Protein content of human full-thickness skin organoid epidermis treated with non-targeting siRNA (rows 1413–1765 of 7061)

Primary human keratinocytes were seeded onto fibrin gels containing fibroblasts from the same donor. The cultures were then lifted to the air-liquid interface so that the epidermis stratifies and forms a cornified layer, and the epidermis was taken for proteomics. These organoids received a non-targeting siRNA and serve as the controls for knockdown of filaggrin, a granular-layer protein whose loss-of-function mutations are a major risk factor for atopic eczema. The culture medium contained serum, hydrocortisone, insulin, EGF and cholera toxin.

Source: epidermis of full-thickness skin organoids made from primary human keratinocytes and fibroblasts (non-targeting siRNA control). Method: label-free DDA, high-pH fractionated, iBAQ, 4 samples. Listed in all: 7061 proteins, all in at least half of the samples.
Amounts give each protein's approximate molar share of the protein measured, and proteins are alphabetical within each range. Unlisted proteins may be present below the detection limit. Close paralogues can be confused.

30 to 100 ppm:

| symbol | protein name |
| --- | --- |
| ACAT1 | Acetyl-CoA acetyltransferase, mitochondrial |
| AGTRAP | Type-1 angiotensin II receptor-associated protein |
| AHCYL1 | S-adenosylhomocysteine hydrolase-like protein 1 |
| AIFM1 | Apoptosis-inducing factor 1, mitochondrial |
| ALDH1A1 | Aldehyde dehydrogenase 1A1 |
| ANXA8 | Annexin A8 |
| AP1S1 | AP-1 complex subunit sigma-1A |
| AP3D1 | AP-3 complex subunit delta-1 |
| AP3S1 | AP-3 complex subunit sigma-1 |
| APPL1 | DCC-interacting protein 13-alpha |
| ARF5 | ADP-ribosylation factor 5 |
| ARFIP1 | Arfaptin-1 |
| ARL8A | ADP-ribosylation factor-like protein 8A |
| ARMC10 | Armadillo repeat-containing protein 10 |
| ATP2B4 | Plasma membrane calcium-transporting ATPase 4 |
| ATP6AP2 | Renin receptor |
| ATP6V1D | V-type proton ATPase subunit D |
| AZGP1 | Zinc-alpha-2-glycoprotein |
| BASP1 | Brain acid soluble protein 1 |
| BDH1 | D-beta-hydroxybutyrate dehydrogenase, mitochondrial |
| BRK1 | Protein BRICK1 |
| BUD31 | Protein BUD31 homolog |
| CAD | Multifunctional protein CAD |
| CAMK2D | Calcium/calmodulin-dependent protein kinase type II subunit delta |
| CD47 | Leukocyte surface antigen CD47 |
| CDIPT | CDP-diacylglycerol--inositol 3-phosphatidyltransferase |
| CDK5RAP3 | CDK5 regulatory subunit-associated protein 3 |
| CEACAM1 | Cell adhesion molecule CEACAM1 |
| CERS3 | Ceramide synthase 3 |
| CHP1 | Calcineurin B homologous protein 1 |
| CLCA2 | Calcium-activated chloride channel regulator 2 |
| COPS4 | COP9 signalosome complex subunit 4 |
| COPS6 | COP9 signalosome complex subunit 6 |
| COX7C | Cytochrome c oxidase subunit 7C, mitochondrial |
| CRKL | Crk-like protein |
| CRYBG1 | Beta/gamma crystallin domain-containing protein 1 |
| CSRP1 | Cysteine and glycine-rich protein 1 |
| DAPL1 | Death-associated protein-like 1 |
| DCTN3 | Dynactin subunit 3 |
| DDB1 | DNA damage-binding protein 1 |
| DDX6 | Probable ATP-dependent RNA helicase DDX6 |
| DFFA | DNA fragmentation factor subunit alpha |
| DHRS7B | Dehydrogenase/reductase SDR family member 7B |
| DNAJC7 | DnaJ homolog subfamily C member 7 |
| DPM1 | Dolichol-phosphate mannosyltransferase subunit 1 |
| EBP | 3-beta-hydroxysteroid-Delta(8),Delta(7)-isomerase |
| EEA1 | Early endosome antigen 1 |
| EEF1A2 | Elongation factor 1-alpha 2 |
| EFTUD2 | 116 kDa U5 small nuclear ribonucleoprotein component |
| EHD2 | EH domain-containing protein 2 |
| EIF2B1 | Translation initiation factor eIF2B subunit alpha |
| EIF3M | Eukaryotic translation initiation factor 3 subunit M |
| EIF4G2 | Eukaryotic translation initiation factor 4 gamma 2 |
| ENOPH1 | Enolase-phosphatase E1 |
| FAF2 | FAS-associated factor 2 |
| FAM83A | Protein FAM83A |
| FNTA | Protein farnesyltransferase/geranylgeranyltransferase type-1 subunit alpha |
| FUS | RNA-binding protein FUS |
| GALK1 | Galactokinase |
| GBE1 | 1,4-alpha-glucan-branching enzyme |
| GBP1 | Guanylate-binding protein 1 |
| GCN1 | Stalled ribosome sensor GCN1 |
| GGH | Gamma-glutamyl hydrolase |
| GMPPB | Mannose-1-phosphate guanylyltransferase catalytic subunit beta |
| GNAI1 | Guanine nucleotide-binding protein G(i) subunit alpha-1 |
| GNAS | Guanine nucleotide-binding protein G(s) subunit alpha isoforms short |
| GPD2 | Glycerol-3-phosphate dehydrogenase, mitochondrial |
| GSTA4 | Glutathione S-transferase A4 |
| GYG1 | Glycogenin-1 |
| HGS | Hepatocyte growth factor-regulated tyrosine kinase substrate |
| HIBADH | 3-hydroxyisobutyrate dehydrogenase, mitochondrial |
| HIGD1A | HIG1 domain family member 1A, mitochondrial |
| HINT2 | Adenosine 5'-monophosphoramidase HINT2 |
| HLA-A | HLA class I histocompatibility antigen, A alpha chain |
| HNRNPDL | Heterogeneous nuclear ribonucleoprotein D-like |
| HNRNPUL1 | Heterogeneous nuclear ribonucleoprotein U-like protein 1 |
| IL36G | Interleukin-36 gamma |
| ITGB6 | Integrin beta-6 |
| KLC1 | Kinesin light chain 1 |
| KLK5 | Kallikrein-5 |
| KPRP | Keratinocyte proline-rich protein |
| LAMTOR3 | Ragulator complex protein LAMTOR3 |
| LGALS3BP | Galectin-3-binding protein |
| LMNB2 | Lamin-B2 |
| LNPK | Endoplasmic reticulum junction formation protein lunapark |
| LUC7L2 | Putative RNA-binding protein Luc7-like 2 |
| LZIC | Protein LZIC |
| MACF1 | Microtubule-actin cross-linking factor 1, isoforms 1/2/3/4/5 |
| MAP7 | Ensconsin |
| MAT2A | S-adenosylmethionine synthase isoform type-2 |
| MAT2B | Methionine adenosyltransferase 2 subunit beta |
| MCCC2 | Methylcrotonoyl-CoA carboxylase beta chain, mitochondrial |
| MCU | Calcium uniporter protein, mitochondrial |
| ME2 | NAD-dependent malic enzyme, mitochondrial |
| MEAK7 | MTOR-associated protein MEAK7 |
| MFF | Mitochondrial fission factor |
| MMS19 | MMS19 nucleotide excision repair protein homolog |
| MOGS | Mannosyl-oligosaccharide glucosidase |
| MPI | Mannose-6-phosphate isomerase |
| MRPS17 | Small ribosomal subunit protein uS17m |
| NAXE | NAD(P)H-hydrate epimerase |
| NCLN | BOS complex subunit NCLN |
| NDUFA7 | NADH dehydrogenase [ubiquinone] 1 alpha subcomplex subunit 7 |
| NDUFB1 | NADH dehydrogenase [ubiquinone] 1 beta subcomplex subunit 1 |
| NDUFS6 | NADH dehydrogenase [ubiquinone] iron-sulfur protein 6, mitochondrial |
| NIPSNAP3A | Protein NipSnap homolog 3A |
| NT5C3A | Cytosolic 5'-nucleotidase 3A |
| NXN | Nucleoredoxin |
| OVCA2 | Esterase OVCA2 |
| PACSIN2 | Protein kinase C and casein kinase substrate in neurons protein 2 |
| PAFAH1B3 | Platelet-activating factor acetylhydrolase IB subunit alpha1 |
| PAK2 | Serine/threonine-protein kinase PAK 2 |
| PAWR | PRKC apoptosis WT1 regulator protein |
| Pcbd1 | Pterin-4-alpha-carbinolamine dehydratase |
| PCK2 | Phosphoenolpyruvate carboxykinase [GTP], mitochondrial |
| PIP4K2C | Phosphatidylinositol 5-phosphate 4-kinase type-2 gamma |
| PITRM1 | Presequence protease, mitochondrial |
| PLA2G4E | Cytosolic phospholipase A2 epsilon |
| PMPCB | Mitochondrial-processing peptidase subunit beta |
| PPCS | Phosphopantothenate--cysteine ligase |
| PPIC | Peptidyl-prolyl cis-trans isomerase C |
| PPP4R1 | Serine/threonine-protein phosphatase 4 regulatory subunit 1 |
| PRMT5 | Protein arginine N-methyltransferase 5 |
| PROCR | Endothelial protein C receptor |
| PSMD10 | 26S proteasome non-ATPase regulatory subunit 10 |
| PTPA | Serine/threonine-protein phosphatase 2A activator |
| PTPN11 | Tyrosine-protein phosphatase non-receptor type 11 |
| PTRHD1 | Putative peptidyl-tRNA hydrolase PTRHD1 |
| PUF60 | Poly(U)-binding-splicing factor PUF60 |
| RAB9A | Ras-related protein Rab-9A |
| RALA | Ras-related protein Ral-A |
| RAP1GDS1 | Rap1 GTPase-GDP dissociation stimulator 1 |
| RCC2 | Protein RCC2 |
| RCN1 | Reticulocalbin-1 |
| RER1 | Protein RER1 |
| RRAS | Ras-related protein R-Ras |
| SCRIB | Protein scribble homolog |
| SEC23A | Protein transport protein Sec23A |
| SEC23B | Protein transport protein Sec23B |
| SEPHS1 | Selenide, water dikinase 1 |
| SEPTIN10 | Septin-10 |
| SERPINA3 | Alpha-1-antichymotrypsin |
| SF3B3 | Splicing factor 3B subunit 3 |
| SKIC8 | Superkiller complex protein 8 |
| SPCS3 | Signal peptidase complex subunit 3 |
| SPINT1 | Kunitz-type protease inhibitor 1 |
| SRSF6 | Serine/arginine-rich splicing factor 6 |
| SRSF9 | Serine/arginine-rich splicing factor 9 |
| STMN1 | Stathmin |
| STRN | Striatin |
| STX7 | Syntaxin-7 |
| STX8 | Syntaxin-8 |
| SUMF2 | Inactive C-alpha-formylglycine-generating enzyme 2 |
| TFRC | Transferrin receptor protein 1 |
| TM9SF4 | Transmembrane 9 superfamily member 4 |
| TMBIM1 | Protein lifeguard 3 |
| TMEM205 | Transmembrane protein 205 |
| TMX4 | Thioredoxin-related transmembrane protein 4 |
| TOMM6 | Mitochondrial import receptor subunit TOM6 homolog |
| TPM2 | Tropomyosin beta chain |
| TPP1 | Tripeptidyl-peptidase 1 |
| TRAP1 | Heat shock protein 75 kDa, mitochondrial |
| TRIM23 | E3 ubiquitin-protein ligase TRIM23 |
| UBA3 | NEDD8-activating enzyme E1 catalytic subunit |
| UBE2H | Ubiquitin-conjugating enzyme E2 H |
| UBLCP1 | Ubiquitin-like domain-containing CTD phosphatase 1 |
| UBQLN4 | Ubiquilin-4 |
| UFL1 | E3 UFM1-protein ligase 1 |
| VASP | Vasodilator-stimulated phosphoprotein |
| VPS28 | Vacuolar protein sorting-associated protein 28 homolog |
| VWA5A | von Willebrand factor A domain-containing protein 5A |
| YKT6 | Synaptobrevin homolog YKT6 |

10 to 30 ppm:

| gene name | protein name |
| --- | --- |
| ABCD3 | ATP-binding cassette sub-family D member 3 |
| AGL | Glycogen debranching enzyme |
| AGPS | Alkyldihydroxyacetonephosphate synthase, peroxisomal |
| AKR1C3 | Aldo-keto reductase family 1 member C3 |
| ALDH18A1 | Delta-1-pyrroline-5-carboxylate synthase |
| ALDH3A1 | Aldehyde dehydrogenase, dimeric NADP-preferring |
| AP2M1 | AP-2 complex subunit mu |
| AP3M1 | AP-3 complex subunit mu-1 |
| APMAP | Adipocyte plasma membrane-associated protein |
| APOOL | MICOS complex subunit MIC27 |
| BABAM2 | BRISC and BRCA1-A complex member 2 |
| BAG6 | Large proline-rich protein BAG6 |
| BCAT2 | Branched-chain-amino-acid aminotransferase, mitochondrial |
| BET1 | BET1 homolog |
| BICDL2 | BICD family-like cargo adapter 2 |
| BTF3L4 | Transcription factor BTF3 homolog 4 |
| CALD1 | Caldesmon |
| CAMK2G | Calcium/calmodulin-dependent protein kinase type II subunit gamma |
| CAVIN3 | Caveolae-associated protein 3 |
| CCDC47 | PAT complex subunit CCDC47 |
| CDK6 | Cyclin-dependent kinase 6 |
| CHCHD2/CHCHD2P9 | Coiled-coil-helix-coiled-coil-helix domain-containing protein 2 |
| CHCHD3 | MICOS complex subunit MIC19 |
| CLNS1A | Methylosome subunit pICln |
| CMAS | N-acylneuraminate cytidylyltransferase |
| COASY | Bifunctional coenzyme A synthase |
| COLGALT1 | Procollagen galactosyltransferase 1 |
| COMTD1 | Catechol O-methyltransferase domain-containing protein 1 |
| COPS3 | COP9 signalosome complex subunit 3 |
| COPS5 | COP9 signalosome complex subunit 5 |
| COPS8 | COP9 signalosome complex subunit 8 |
| COX20 | Cytochrome c oxidase assembly protein COX20, mitochondrial |
| CSDE1 | Cold shock domain-containing protein E1 |
| CSNK2A2 | Casein kinase II subunit alpha' |
| CTNNA2 | Catenin alpha-2 |
| CZIB | CXXC motif containing zinc binding protein |
| DAP3 | Small ribosomal subunit protein mS29 |
| DCTN5 | Dynactin subunit 5 |
| DCUN1D1 | DCN1-like protein 1 |
| DCXR | L-xylulose reductase |
| DDX21 | Nucleolar RNA helicase 2 |
| DERA | Deoxyribose-phosphate aldolase |
| DGKA | Diacylglycerol kinase alpha |
| DHCR24 | Delta(24)-sterol reductase |
| DIABLO | Diablo IAP-binding mitochondrial protein |
| DIAPH1 | Protein diaphanous homolog 1 |
| DIP2B | Disco-interacting protein 2 homolog B |
| DLG1 | Disks large homolog 1 |
| DNAJC11 | DnaJ homolog subfamily C member 11 |
| DOHH | Deoxyhypusine hydroxylase |
| DPY30 | Protein dpy-30 homolog |
| DRG2 | Developmentally-regulated GTP-binding protein 2 |
| DSG2 | Desmoglein-2 |
| DTD1 | D-aminoacyl-tRNA deacylase 1 |
| DUOX1 | Dual oxidase 1 |
| DYNC1LI2 | Cytoplasmic dynein 1 light intermediate chain 2 |
| EIF2A | Eukaryotic translation initiation factor 2A |
| EIF3E | Eukaryotic translation initiation factor 3 subunit E |
| EIF4A2 | Eukaryotic initiation factor 4A-II |
| EIF4B | Eukaryotic translation initiation factor 4B |
| EIF5B | Eukaryotic translation initiation factor 5B |
| ENY2 | Transcription and mRNA export factor ENY2 |
| EPN1 | Epsin-1 |
| ERLIN1 | Erlin-1 |
| FAHD2A/FAHD2B | Oxaloacetate tautomerase FAHD2A, mitochondrial |
| FBLIM1 | Filamin-binding LIM protein 1 |
| FBXO2 | F-box only protein 2 |
| FHL2 | Four and a half LIM domains protein 2 |
| FLG | Filaggrin |
| GAR1 | H/ACA ribonucleoprotein complex subunit 1 |
| GBP2 | Guanylate-binding protein 2 |
| GBP6 | Guanylate-binding protein 6 |
| GDPD3 | Lysophospholipase D GDPD3 |
| GJA1 | Gap junction alpha-1 protein |
| GLS | Glutaminase kidney isoform, mitochondrial |
| GPS1 | COP9 signalosome complex subunit 1 |
| GSTZ1 | Maleylacetoacetate isomerase |
| HEBP1 | Heme-binding protein 1 |
| HK2 | Hexokinase-2 |
| HMGA1 | High mobility group protein HMG-I/HMG-Y |
| IAH1 | Isoamyl acetate-hydrolyzing esterase 1 homolog |
| IFI16 | Gamma-interferon-inducible protein 16 |
| IGF2BP2 | Insulin-like growth factor 2 mRNA-binding protein 2 |
| IL36RN | Interleukin-36 receptor antagonist protein |
| INPP1 | Inositol polyphosphate 1-phosphatase |
| ITGA3 | Integrin alpha-3 |
| KDSR | 3-ketodihydrosphingosine reductase |
| KYAT3 | Kynurenine--oxoglutarate transaminase 3 |
| LAMB3 | Laminin subunit beta-3 |
| LDAF1 | Lipid droplet assembly factor 1 |
| LPP | Lipoma-preferred partner |
| LSS | Lanosterol synthase |
| LY6G6C | Lymphocyte antigen 6 complex locus protein G6c |
| LYPLAL1 | Lysophospholipase-like protein 1 |
| MAGOHB | Protein mago nashi homolog 2 |
| MAGT1 | Dolichyl-diphosphooligosaccharide--protein glycosyltransferase subunit MAGT1 |
| MAP2K3 | Dual specificity mitogen-activated protein kinase kinase 3 |
| MAPK13 | Mitogen-activated protein kinase 13 |
| MGST1 | Microsomal glutathione S-transferase 1 |
| MICALL1 | MICAL-like protein 1 |
| MPP7 | MAGUK p55 subfamily member 7 |
| MRPL15 | Large ribosomal subunit protein uL15m |
| MUC1 | Mucin-1 |
| MYO18A | Unconventional myosin-XVIIIa |
| MYO1E | Unconventional myosin-Ie |
| NAA10 | N-alpha-acetyltransferase 10 |
| NDUFA11 | NADH dehydrogenase [ubiquinone] 1 alpha subcomplex subunit 11 |
| NDUFA9 | NADH dehydrogenase [ubiquinone] 1 alpha subcomplex subunit 9, mitochondrial |
| NDUFAB1 | Acyl carrier protein, mitochondrial |
| NDUFB3 | NADH dehydrogenase [ubiquinone] 1 beta subcomplex subunit 3 |
| NDUFV2 | NADH dehydrogenase [ubiquinone] flavoprotein 2, mitochondrial |
| NSUN2 | RNA cytosine C(5)-methyltransferase NSUN2 |
| NUCB2 | Nucleobindin-2 |
| NUDT2 | Bis(5'-nucleosyl)-tetraphosphatase [asymmetrical] |
| NUDT4 | Diphosphoinositol polyphosphate phosphohydrolase 2 |
| NUP93 | Nuclear pore complex protein Nup93 |
| OPA1 | Dynamin-like GTPase OPA1, mitochondrial |
| PFDN5 | Prefoldin subunit 5 |
| PGAM5 | Serine/threonine-protein phosphatase PGAM5, mitochondrial |
| PI4K2A | Phosphatidylinositol 4-kinase type 2-alpha |
| PICALM | Phosphatidylinositol-binding clathrin assembly protein |
| PITHD1 | PITH domain-containing protein 1 |
| PLPBP | Pyridoxal phosphate homeostasis protein |
| PMPCA | Mitochondrial-processing peptidase subunit alpha |
| PNPO | Pyridoxine-5'-phosphate oxidase |
| PON2 | Serum paraoxonase/arylesterase 2 |
| PPP1R14B | Protein phosphatase 1 regulatory subunit 14B |
| PPP1R14C | Protein phosphatase 1 regulatory subunit 14C |
| PPP2CA | Serine/threonine-protein phosphatase 2A catalytic subunit alpha isoform |
| PRKAA1 | 5'-AMP-activated protein kinase catalytic subunit alpha-1 |
| PRKACA | cAMP-dependent protein kinase catalytic subunit alpha |
| PRKRA | Interferon-inducible double-stranded RNA-dependent protein kinase activator A |
| PRRC1 | Protein PRRC1 |
| PSMB8 | Proteasome subunit beta type-8 |
| PSPH | Phosphoserine phosphatase |
| PYM1 | Partner of Y14 and mago |
| RAB22A | Ras-related protein Rab-22A |
| RABGGTA | Geranylgeranyl transferase type-2 subunit alpha |
| RABIF | Guanine nucleotide exchange factor MSS4 |
| RBM14 | RNA-binding protein 14 |
| RBM4 | RNA-binding protein 4 |
| RBM8A | RNA-binding protein 8A |
| RCC1 | Regulator of chromosome condensation |
| RCN2 | Reticulocalbin-2 |
| RDH13 | Retinol dehydrogenase 13 |
| RETREG3 | Reticulophagy regulator 3 |
| REXO2 | Oligoribonuclease, mitochondrial |
| RIC8A | Chaperone Ric-8A |
| RRBP1 | Ribosome-binding protein 1 |
| RSL1D1 | Ribosomal L1 domain-containing protein 1 |
| SCAMP3 | Secretory carrier-associated membrane protein 3 |
| SCARB2 | Lysosome membrane protein 2 |
| SETD7 | Histone-lysine N-methyltransferase SETD7 |
| SF3A3 | Splicing factor 3A subunit 3 |
| SF3B1 | Splicing factor 3B subunit 1 |
| SF3B6 | Splicing factor 3B subunit 6 |
| SH3BP1/BARGIN | SH3 domain-binding protein 1 |
| SLC25A10 | Mitochondrial dicarboxylate carrier |
| SLK | STE20-like serine/threonine-protein kinase |
| SNAP29 | Synaptosomal-associated protein 29 |
| SNAPIN | SNARE-associated protein Snapin |
| SNRNP70 | U1 small nuclear ribonucleoprotein 70 kDa |
| SNX5 | Sorting nexin-5 |
| SPCS2 | Signal peptidase complex subunit 2 |
| SPTBN1 | Spectrin beta chain, non-erythrocytic 1 |
| SRC | Proto-oncogene tyrosine-protein kinase Src |
| SRP72 | Signal recognition particle subunit SRP72 |
| SRSF10 | Serine/arginine-rich splicing factor 10 |
| STIM1 | Stromal interaction molecule 1 |
| STUB1 | E3 ubiquitin-protein ligase CHIP |
| STXBP3 | Syntaxin-binding protein 3 |
| SYPL1 | Synaptophysin-like protein 1 |
| TM9SF3 | Transmembrane 9 superfamily member 3 |
| TMEM11 | Transmembrane protein 11, mitochondrial |
| TMPRSS11D | Transmembrane protease serine 11D |
| TSNAX | Translin-associated protein X |
| TSPO | Translocator protein |
| UBE2G1 | Ubiquitin-conjugating enzyme E2 G1 |
| UGDH | UDP-glucose 6-dehydrogenase |
| VAPB | Vesicle-associated membrane protein-associated protein B/C |
| VPS45 | Vacuolar protein sorting-associated protein 45 |